## Proteins in small extracellular vesicles from unirradiated immortalized human breast fibroblasts (TMT) (1 to 309 of 1856)

Immortalized fibroblasts from healthy human breast reduction tissue were cultured without irradiation, and small extracellular vesicles were collected from their medium by differential ultracentrifugation. The vesicle proteins were labelled with isobaric tandem mass tags and fractionated before mass spectrometry. These cells are the unirradiated reference in a study of how radiotherapy changes stromal vesicle cargo.

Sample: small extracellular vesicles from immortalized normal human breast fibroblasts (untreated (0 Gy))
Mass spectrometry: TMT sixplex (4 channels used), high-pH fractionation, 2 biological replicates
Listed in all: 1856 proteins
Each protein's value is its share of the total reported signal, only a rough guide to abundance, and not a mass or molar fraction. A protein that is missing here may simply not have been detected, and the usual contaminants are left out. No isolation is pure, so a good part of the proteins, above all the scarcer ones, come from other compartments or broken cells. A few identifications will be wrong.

| gene name | abundance (%) | annotated in |
| --- | --- | --- |
| FN1 | 21 | secreted and extracellular space |
| COL6A3 | 5.2 | secreted and extracellular space |
| COL1A1 | 3.5 | secreted and extracellular space |
| VIM | 3.1 | cytoplasm and cytoskeleton |
| COL1A2 | 2.9 | secreted and extracellular space |
| ACTB | 2.7 | cytoplasm and cytoskeleton |
| THBS1 | 1.7 | secreted and cell surface |
| LGALS3BP | 1.4 | secreted and extracellular space |
| COL6A1 | 1.3 | secreted and extracellular space |
| COL12A1 | 1.3 | secreted and extracellular space |
| LAMB1 | 1.1 | secreted and extracellular space |
| MMP2 | 1.1 | secreted and extracellular space |
| LAMC1 | 1.1 | secreted and extracellular space |
| FLNA | 1.1 | cytoplasm and cell cortex |
| LAMA4 | 0.87 | secreted and extracellular space |
| PLEC | 0.84 | cytoplasm and cytoskeleton |
| DYNC1H1 | 0.83 | cytoplasm and cytoskeleton |
| COL6A2 | 0.82 | secreted and extracellular space |
| EDIL3 | 0.74 | secreted |
| FBN1 | 0.7 | secreted and extracellular space |
| C1R | 0.66 | secreted and cell surface |
| EMILIN1 | 0.62 | secreted and extracellular space |
| VCP | 0.61 | cytoplasm and cytosol |
| PCOLCE | 0.61 | secreted |
| HSPG2 | 0.57 | secreted and extracellular space |
| VCAN | 0.55 | secreted and extracellular space |
| MYH9 | 0.53 | cytoplasm and cytoskeleton |
| FLNC | 0.51 | cytoplasm and membrane |
| LRP1 | 0.5 | cell membrane and membrane |
| PKM | 0.49 | cytoplasm and nucleus |
| LAMA2 | 0.48 | secreted and extracellular space |
| ACLY | 0.46 | cytoplasm and cytosol |
| HSPA8 | 0.44 | cytoplasm and melanosome |
| CLTC | 0.43 | cytoplasmic vesicle membrane and membrane |
| TUBA1C | 0.42 | cytoplasm and cytoskeleton |
| TGFBI | 0.41 | secreted and extracellular space |
| FASN | 0.4 | cytoplasm and melanosome |
| C1S | 0.38 | secreted and cell surface |
| RPS27A | 0.35 | cytoplasm and nucleus |
| SERPINE2 | 0.33 | secreted and extracellular space |
| ACTC1 | 0.33 | cytoplasm and cytoskeleton |
| EEF1A1 | 0.32 | cytoplasm and nucleus |
| GAPDH | 0.31 | cytoplasm and cytosol |
| NID1 | 0.3 | secreted and extracellular space |
| PXDN | 0.3 | secreted and extracellular space |
| ANXA2 | 0.29 | secreted and extracellular space |
| MFGE8 | 0.29 | membrane and secreted |
| PSMA7 | 0.29 | cytoplasm and nucleus |
| AEBP1 | 0.27 | secreted and cytoplasm |
| CFI | 0.27 | secreted and extracellular space |
| TIMP2 | 0.26 | secreted |
| SPTAN1 | 0.25 | cytoplasm and cytoskeleton |
| PSMA3 | 0.25 | cytoplasm and nucleus |
| COL3A1 | 0.25 | secreted and extracellular space |
| AGRN | 0.25 | secreted and extracellular space |
| RPS3 | 0.25 | cytoplasm and nucleus |
| COPA | 0.25 | cytoplasm and Golgi |
| EEF2 | 0.24 | cytoplasm and nucleus |
| ANXA6 | 0.24 | cytoplasm and melanosome |
| HSPB1 | 0.23 | cytoplasm and nucleus |
| CD63 | 0.23 | cell membrane and lysosome |
| PSMA4 | 0.23 | cytoplasm and nucleus |
| TUBB4B | 0.23 | cytoplasm and cytoskeleton |
| PSMA1 | 0.23 | cytoplasm and nucleus |
| MAMDC2 | 0.22 | secreted and extracellular space |
| MVP | 0.22 | cytoplasm and nucleus |
| DCN | 0.22 | secreted and extracellular space |
| PSMA6 | 0.21 | cytoplasm and nucleus |
| CFB | 0.21 | secreted and cell surface |
| OLFML3 | 0.21 | secreted |
| ANXA5 | 0.2 |  |
| SLIT2 | 0.2 | secreted |
| ITGB1 | 0.2 | cell membrane and cell projection |
| SPTBN1 | 0.19 | cytoplasm and cytoskeleton |
| EIF3A | 0.19 | cytoplasm |
| CAD | 0.18 | cytoplasm and nucleus |
| C3 | 0.18 | secreted and cell surface |
| CD9 | 0.18 | cell membrane and membrane |
| FBN2 | 0.18 | secreted and extracellular space |
| PSMD2 | 0.17 |  |
| HAPLN1 | 0.17 | secreted and extracellular space |
| SAA4 | 0.17 | secreted |
| PDCD6IP | 0.17 | cytoplasm and cytosol |
| RPS16 | 0.16 | cytoplasm and nucleus |
| FBLN2 | 0.16 | secreted and extracellular space |
| HTRA1 | 0.16 | cell membrane and secreted |
| IGF2R | 0.16 | Golgi and endosome membrane |
| PSMA5 | 0.16 | cytoplasm and nucleus |
| RPS11 | 0.15 | cytoplasm and nucleus |
| RPL6 | 0.15 | cytoplasm and cytosol |
| RPL4 | 0.15 | cytoplasm |
| FTL | 0.15 | cytoplasmic vesicle and autophagosome |
| RPS3A | 0.15 | cytoplasm and nucleus |
| ANPEP | 0.15 | cell membrane |
| PRKDC | 0.15 | nucleus and nucleolus |
| TNC | 0.15 | secreted and extracellular space |
| UBR4 | 0.15 | cytoplasm and cytoskeleton |
| COPB2 | 0.14 | cytoplasm and cytosol |
| CLU | 0.14 | secreted and cytoplasm |
| RACK1 | 0.13 | cell membrane and cytoplasm |
| HSP90AB1 | 0.13 | cytoplasm and melanosome |
| P0DOX8 | 0.13 | secreted and cell membrane |
| P0DOX7 | 0.13 | secreted and cell membrane |
| PAPPA | 0.13 | secreted |
| RPS4X | 0.13 | cytoplasm and nucleus |
| PSMB1 | 0.13 | cytoplasm and nucleus |
| THBS2 | 0.13 |  |
| CD81 | 0.13 | cell membrane and basolateral cell membrane |
| PTX3 | 0.13 | secreted |
| TCP1 | 0.13 | cytoplasm and cytosol |
| RPSA | 0.12 | cell membrane and cytoplasm |
| CCT3 | 0.12 | cytoplasm |
| PSMB7 | 0.12 | cytoplasm and nucleus |
| RPS9 | 0.12 | cytoplasm and nucleus |
| CEMIP | 0.12 | nucleus and cytoplasm |
| RPL7 | 0.12 | cytoplasm |
| COPB1 | 0.12 | cytoplasm and Golgi |
| H4C1 | 0.12 | nucleus and chromosome |
| PSMC1 | 0.12 | cytoplasm and nucleus |
| RPS2 | 0.12 | cytoplasm and nucleus |
| FTH1 | 0.11 | cytoplasm and lysosome |
| RPL5 | 0.11 | cytoplasm and nucleus |
| LTBP1 | 0.11 | secreted and extracellular space |
| TENM3 | 0.11 | cell membrane and cell projection |
| H2BC12 | 0.11 | nucleus and chromosome |
| UGP2 | 0.11 | cytoplasm |
| PLOD1 | 0.11 | rough endoplasmic reticulum membrane |
| PSMD1 | 0.11 |  |
| PSMC3 | 0.11 | cytoplasm and nucleus |
| ALDOA | 0.11 | cytoplasm and myofibril |
| CCBE1 | 0.11 | secreted |
| GARS1 | 0.11 | cytoplasm and cell projection |
| UBA1 | 0.1 | cytoplasm and mitochondrion |
| COPG1 | 0.1 | cytoplasm and Golgi |
| CCT8 | 0.1 | cytoplasm and cytoskeleton |
| RPL11 | 0.098 | nucleus and nucleolus |
| CCT2 | 0.098 | cytoplasm |
| PSMD3 | 0.098 |  |
| CCT7 | 0.098 | cytoplasm |
| CCT5 | 0.098 | cytoplasm and cytoskeleton |
| NT5E | 0.098 | cell membrane |
| PSMA2 | 0.097 | cytoplasm and nucleus |
| RPL3 | 0.096 | nucleus and nucleolus |
| P4HB | 0.096 | endoplasmic reticulum and melanosome |
| GPC1 | 0.095 | cell membrane and endosome |
| PSMB4 | 0.095 | cytoplasm and nucleus |
| CCT4 | 0.094 | cytoplasm and melanosome |
| RPL13 | 0.094 | cytoplasm |
| RPL23 | 0.093 | cytoplasm |
| EIF4A1 | 0.093 | cytoplasm and perinuclear region |
| PSMB2 | 0.092 | cytoplasm and nucleus |
| RPL8 | 0.092 | cytoplasm |
| ABI3BP | 0.089 | secreted |
| ACTN4 | 0.089 | nucleus and cytoplasm |
| NID2 | 0.089 | secreted and extracellular space |
| CSPG4 | 0.088 | cell membrane and apical cell membrane |
| EPRS1 | 0.087 | cytoplasm and cytosol |
| GANAB | 0.086 | endoplasmic reticulum and Golgi |
| DCTN1 | 0.085 | cytoplasm and cytoskeleton |
| RPL35A | 0.084 | cytoplasm |
| EIF3L | 0.084 | cytoplasm |
| TLN1 | 0.083 | cell projection and ruffle membrane |
| APP | 0.083 | cell membrane and membrane |
| PLOD3 | 0.083 | rough endoplasmic reticulum and endoplasmic reticulum |
| RPS13 | 0.083 | cytoplasm and nucleus |
| COL5A2 | 0.082 | secreted and extracellular space |
| PSMD13 | 0.081 |  |
| RPS18 | 0.081 | cytoplasm |
| H2AC11 | 0.081 | nucleus and chromosome |
| CAV1 | 0.081 | Golgi and cell membrane |
| MYOF | 0.081 | cell membrane and nucleus |
| LOXL2 | 0.08 | secreted and extracellular space |
| RPL28 | 0.08 | cytoplasm |
| PSMD11 | 0.079 | nucleus and cytoplasm |
| PSMC4 | 0.078 | cytoplasm and nucleus |
| RPL7A | 0.078 | cytoplasm |
| PSMC2 | 0.078 | cytoplasm |
| TPP2 | 0.078 | cytoplasm and nucleus |
| ENO1 | 0.077 | cytoplasm and cell membrane |
| ANXA1 | 0.076 | nucleus and cytoplasm |
| TSPAN4 | 0.075 | cell membrane |
| PSMD6 | 0.075 |  |
| EIF3C | 0.075 | cytoplasm |
| LDHA | 0.075 | cytoplasm |
| SSC5D | 0.074 | secreted and cytoplasm |
| RPL21 | 0.072 | cytoplasm and cytosol |
| POSTN | 0.072 | Golgi and secreted |
| RPS25 | 0.071 | cytoplasm |
| MXRA5 | 0.07 | secreted |
| PSMC6 | 0.07 | cytoplasm and nucleus |
| RUVBL2 | 0.069 | nucleus and nucleoplasm |
| ANXA4 | 0.069 | zymogen granule membrane |
| APOE | 0.069 | secreted and extracellular space |
| RAB7A | 0.069 | cytoplasmic vesicle and phagosome membrane |
| AP2A1 | 0.069 | cell membrane and membrane |
| VCL | 0.068 | cell membrane and cell junction |
| GSN | 0.067 | cytoplasm and cytoskeleton |
| THBS3 | 0.067 |  |
| GFPT1 | 0.066 |  |
| PSMB5 | 0.066 | cytoplasm and nucleus |
| HSPA5 | 0.066 | endoplasmic reticulum and melanosome |
| PSMC5 | 0.066 | cytoplasm and nucleus |
| PSMD12 | 0.065 |  |
| CTSK | 0.065 | lysosome and secreted |
| RPLP0 | 0.065 | nucleus and cytoplasm |
| AP2B1 | 0.065 | cell membrane and membrane |
| CD44 | 0.064 | cell membrane and cell projection |
| GGH | 0.063 | secreted and extracellular space |
| RTN4 | 0.063 | endoplasmic reticulum and cell membrane |
| RPS6 | 0.063 | cytoplasm and nucleus |
| RPS19 | 0.061 | cytoplasm and nucleus |
| PSMB6 | 0.061 | cytoplasm and nucleus |
| ACTR1A | 0.061 | cytoplasm and cytoskeleton |
| LGALS1 | 0.061 | secreted and extracellular space |
| RPS10 | 0.06 | cytoplasm and nucleus |
| PABPC1 | 0.059 | cytoplasm and stress granule |
| SERPINE1 | 0.059 | secreted |
| GLUD1 | 0.058 | mitochondrion and endoplasmic reticulum |
| RUVBL1 | 0.058 | nucleus and nucleoplasm |
| ADAMTSL1 | 0.057 | secreted and extracellular space |
| EEF1G | 0.057 |  |
| RPL17 | 0.056 | cytoplasm |
| LAMB2 | 0.056 | secreted and extracellular space |
| PSMB3 | 0.056 | cytoplasm and nucleus |
| RPS8 | 0.056 | cytoplasm and membrane |
| ACTR3 | 0.056 | cytoplasm and cytoskeleton |
| BMP1 | 0.055 | Golgi and secreted |
| XRCC6 | 0.054 | nucleus and chromosome |
| SND1 | 0.054 | cytoplasm and nucleus |
| SCARB2 | 0.054 | lysosome |
| RPL26 | 0.054 | cytoplasm |
| BGN | 0.053 | secreted and extracellular space |
| PPIA | 0.052 | cytoplasm and secreted |
| CCT6A | 0.052 | cytoplasm |
| FBLN1 | 0.052 | secreted and extracellular space |
| ANXA11 | 0.052 | cytoplasm and melanosome |
| RPS5 | 0.051 | cytoplasm and nucleus |
| YWHAQ | 0.051 | cytoplasm |
| RPS15A | 0.051 | cytoplasm and nucleus |
| FSCN1 | 0.05 | cytoplasm and cytosol |
| CAMK2D | 0.049 | cell membrane and sarcolemma |
| PFKP | 0.049 | cytoplasm |
| XRCC5 | 0.049 | nucleus and nucleolus |
| ATP1A1 | 0.049 | cell membrane and basolateral cell membrane |
| KIF5B | 0.048 | cytoplasm and cytoskeleton |
| COL5A1 | 0.048 | secreted and extracellular space |
| RPL19 | 0.048 | cytoplasm |
| WDR1 | 0.047 | cytoplasm and cytoskeleton |
| MSN | 0.047 | cell membrane and cytoplasm |
| C2 | 0.046 | secreted and cell surface |
| RPL13A | 0.046 | cytoplasm |
| USP9X | 0.046 | cytoplasm and cytosol |
| TFRC | 0.045 | cell membrane and melanosome |
| FBLN7 | 0.045 | secreted and extracellular space |
| LAMP1 | 0.045 | lysosome and endosome membrane |
| RPL15 | 0.045 | cytoplasm |
| LRRC17 | 0.045 | secreted and extracellular space |
| QSOX1 | 0.045 | Golgi and secreted |
| ADAM10 | 0.045 | cell membrane and Golgi |
| MMP14 | 0.044 | cell membrane and melanosome |
| ARPC2 | 0.044 | cytoplasm and cytoskeleton |
| DERA | 0.044 | cytoplasm and cytoplasmic granule |
| NQO1 | 0.044 | cytoplasm and cytosol |
| RPL12 | 0.044 | cytoplasm |
| MME | 0.043 | cell membrane |
| EIF3B | 0.043 | cytoplasm and stress granule |
| FLNB | 0.042 | cytoplasm and cell cortex |
| RPL37 | 0.042 | cytoplasm |
| IARS1 | 0.042 | cytoplasm and cytosol |
| RPS23 | 0.041 | cytoplasm and cytosol |
| SDCBP | 0.041 | cell junction and focal adhesion |
| RPL31 | 0.04 | cytoplasm |
| ARPC1B | 0.04 | cytoplasm and cytoskeleton |
| RPL27 | 0.04 | cytoplasm and cytosol |
| CPB2 | 0.04 | secreted |
| CFH | 0.04 | secreted |
| MARCKS | 0.04 | cell membrane and cytoplasm |
| EXT2 | 0.04 | Golgi and endoplasmic reticulum |
| ARCN1 | 0.04 | cytoplasm and Golgi |
| RPL10 | 0.04 | cytoplasm |
| MYL6 | 0.04 |  |
| SLC1A5 | 0.039 | cell membrane and melanosome |
| RPL18A | 0.039 | cytoplasm |
| HSP90AA1 | 0.039 | nucleus and cytoplasm |
| HSP90B1 | 0.039 | endoplasmic reticulum and sarcoplasmic reticulum lumen |
| ACTN1 | 0.039 | cytoplasm and cytoskeleton |
| CTSB | 0.039 | lysosome and melanosome |
| FUCA2 | 0.038 | secreted |
| DYNC1LI1 | 0.037 | cytoplasm and chromosome |
| MMP1 | 0.037 | secreted and extracellular space |
| TALDO1 | 0.037 | nucleus and cytoplasm |
| GNAI2 | 0.037 | cytoplasm and cytoskeleton |
| NCKAP1 | 0.037 | cell membrane and cell projection |
| NPM1 | 0.037 | nucleus and nucleolus |
| APEH | 0.037 | cytoplasm |
| DARS1 | 0.037 | cytoplasm and cytosol |
| EIF3E | 0.036 | cytoplasm and nucleus |
| GREM1 | 0.036 | secreted |
| NRP1 | 0.036 | secreted and mitochondrion |
| SEC31A | 0.035 | cytoplasm and cytoplasmic vesicle |
| RPL10A | 0.035 | cytoplasm |
| H1-4 | 0.035 | nucleus and chromosome |
| CYFIP1 | 0.035 | cytoplasm and perinuclear region |
| RPL24 | 0.034 | cytoplasm |
| KPNB1 | 0.034 | cytoplasm and nucleus |
| DPYSL2 | 0.034 | cytoplasm and cytosol |
| AP2M1 | 0.034 | cell membrane and membrane |
| CD151 | 0.034 | cell membrane |
| PABPC4 | 0.034 | cytoplasm |

Fibronectin leads the list, followed by collagens of types I, VI and XII, laminins and matrix metalloproteinase-2, reflecting fibroblast-secreted matrix that co-sediments with vesicles. Cytoskeletal and vesicle-associated proteins such as vimentin, filamin-A, clathrin heavy chain and lactadherin are also prominent.